**ddx-19 (RNA helicase), Caenorhabditis elegans**

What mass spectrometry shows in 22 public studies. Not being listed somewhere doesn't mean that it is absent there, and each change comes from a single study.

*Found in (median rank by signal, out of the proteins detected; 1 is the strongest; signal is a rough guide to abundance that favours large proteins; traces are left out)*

* gonad	rank 290 of 2500 (1 study)
* whole animal	rank 970 of 4700 (4 studies, 700 to 1000)
* young adult	rank 1200 of 5200 (2 studies, 330 to 2000)
* whole body	rank 1300 of 5100 (5 studies, 830 to 2200)
* whole organism	rank 1300 of 4100 (6 studies, 1100 to 1700)
* adult worm	rank 1400 of 2100 (1 study)

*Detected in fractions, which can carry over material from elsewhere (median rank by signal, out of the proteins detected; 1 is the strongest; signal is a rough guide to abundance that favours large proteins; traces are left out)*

* whole animal, insoluble fraction	rank 970 of 3900 (1 study)

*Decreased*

* whole adult C. elegans worms; daf-2(e1370) vs wild type, both at day 15 of adulthood: 2x (n=4)

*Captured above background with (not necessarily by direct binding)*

* immunoprecipitates from wild-type Caenorhabditis elegans at day 5 of adulthood; anti-Lys48-linked polyubiquitin IP vs anti-FLAG control IP: quantified only in K48 polyUb IP (n=3)
* antiserum co-immunoprecipitations from lysate of mixed-stage Caenorhabditis elegans worms; Sip1 pull-down vs pre-immune serum control, at 20 °C: 2.1x (n=3)
* antiserum co-immunoprecipitations from lysate of mixed-stage Caenorhabditis elegans worms; Hsp16.2 pull-down vs pre-immune serum control, at 20 °C: 2.3x (n=3)
* TurboID proximity-labelling pull-downs from adult Caenorhabditis elegans; TurboID::PRG-1 pull-down vs TurboID::PIE-1 3'UTR control: 5.4x (n=3)
* TurboID proximity-labelling pull-downs from adult Caenorhabditis elegans; TurboID::NPP-14 pull-down vs TurboID::PIE-1 3'UTR control: 19x (n=3)
* oligo(dT) pull-downs from young adult wild-type Caenorhabditis elegans worms; UV-crosslinked vs non-crosslinked oligo(dT) capture, wild type: 34x (n=2)
* oligo(dT) pull-downs from young adult vhl-1(ok161) mutant Caenorhabditis elegans worms; UV-crosslinked vs non-crosslinked oligo(dT) capture, vhl-1(ok161) mutant: 20x (n=2)

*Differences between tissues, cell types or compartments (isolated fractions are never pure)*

* Caenorhabditis elegans; gonad vs intestine, single-worm tissue: 46x higher (n=6)
* Caenorhabditis elegans; gonad vs intestine, tissue pooled from five worms: 11x higher (n=4)